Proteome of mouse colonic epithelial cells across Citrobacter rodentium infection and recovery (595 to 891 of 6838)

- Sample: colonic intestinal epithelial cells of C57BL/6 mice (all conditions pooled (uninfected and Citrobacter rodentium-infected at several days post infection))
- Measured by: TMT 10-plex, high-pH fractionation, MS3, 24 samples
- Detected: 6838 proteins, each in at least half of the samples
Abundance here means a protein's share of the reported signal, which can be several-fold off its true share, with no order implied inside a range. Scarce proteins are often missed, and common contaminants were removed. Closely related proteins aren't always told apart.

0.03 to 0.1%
Adk; Aldh1a1; Aldh6a1; Aldh9a1; Anxa3; Ap2a1; Ap2a2; Ap3b1; Apool; Aqp4; Atic; Atp13a1; Atp2b1; Cant1; Casp8; Cdc5l; Cisd1; Clybl; Cobll1; Cpd; Cxadr; Cyfip1; Ddb1; Dmbt1; Dnajc3; Ehd1; Eif4g2.
Eps8; Fbl; Fhl1; Gfm1; Glod4; Golga3; H1-3; Hao2; Hcfc1; Hip1r; Hook1; Hp1bp3; Hsd11b2; Hspa4l; Ide; Idh3g; Man2a1; Matr3; Metap2; Mthfd1l; Myo1b; Myo1c; Ndufa8; Ndufab1; Niban1; Nt5c3a; Nudc.
Nup214; Nup93; Pacsin2; Papss1; Parp14; Phb2; Pkp3; Ppif; Prep; Psma1; Psmc1; Psmc4; Psmc5; Pycard; Qars1; Rbm25; Rnasel; Rnpep; Rock2; Rps12; Rps18; Rps6; Rpsa; Sacm1l; Sf3a3; Sltm; Smarcc2.
Sod2; Srp54; Srsf3; Ssb; Stt3a; Sult1b1; Tars1; Tep1; Tgoln1; Tm9sf4; Tpp2; Trim31; Tst; Ubap2l; Uqcrq; Usp7; Usp9x; Wars1; Xdh; Xpo1; Ywhah.

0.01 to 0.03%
Aars1; Abcf1; Acaa1a; Acad8; Actr2; Adam10; Aldh3a2; Ank3; Anxa11; Anxa5; Ap1b1; Ap3d1; Apoa1; Arfgef2; Arpc1b; Atp5f1d; Atp6v1a; Atp6v1b2; Atp8b1; Atxn2l; Bcl2l14; Bclaf1.
Bpnt1; C1qbp; Caprin1; Capza2; Casp1; Ccar1; Ccdc47; Cdhr2; Ces1d; Ces1f; Clip1; Clip2; Cnot1; Cnpy2; Cox6c; Crip1; Csde1; Ctsb; Cyp3a13; Dbi; Dbt; Dctn2.
Ddx17; Dennd4c; Dnaja1; Dock7; Dpp3; Dtx3l; Dync1li1; Ecpas; Eef1d; Efhd2; Eif2s3x; Eif3l; Eif5; Eml4; Epb41l2; Epb41l3; Eps8l2; Erlin2; Erp29; Esyt1; Evpl; Fam162a.
Fkbp5; Gls; Gna13; Gsdmd; Gsr; Gss; Gstm1; H2-D1; Hmga1; Hmgcl; Hnrnpa1; Hnrnpd; Hnrnpf; Hnrnpll; Hnrnpul1; Hsd17b11; Hsd17b12; Huwe1; Ipo5; Itga2; Itprid2; Klc4.
Lcp1; Llgl2; Lman2; Luc7l3; Ly75; Map2k1; Mars1; Mcu; Mgst3; Mogs; Mpst; Mrps22; Mrps31; Mtus1; Myo1e; Nars1; Nckap1; Ndrg1; Ndufa5; Ndufa7; Ndufa9; Nhsl3.
Nipbl; Nup155; Nup210; Oat; Ola1; Osbp; Pak2; Parp4; Parp9; Pck2; Pdlim5; Pklr; Plaa; Pld1; Plekha7; Pmpca; Ppid; Ppp6r3; Prpf40a; Psma6; Psma7; Psmc6.
Psmd11; Psmd13; Psmd3; Ptcd3; Ptges2; Rab10; Rad50; Raly; Ran; Rangap1; Rbbp6; Rmdn3; Rpl13a; Rpl18; Rpl18a; Rpl21; Rpl34; Rpl5; Rpl8; Rps11; Rps6ka3; Rps7.
Rps8; Rps9; Rtn4; Ruvbl1; Ruvbl2; Safb2; Scfd1; Sdf4; Set; Shmt1; Slc16a1; Slc25a12; Slc26a3; Slk; Slmap; Smc2; Snrnp70; Snx1; Specc1; Specc1l; Spr; Sri.
Srpra; Ssr1; St13; Stmn1; Tcerg1; Thoc2; Timm44; Tm9sf3; Tmem214; Tmf1; Uap1; Ugt1a7; Upf1; Vapb; Vasp; Vps35; Vwa5a; Zc3hav1; Znf638.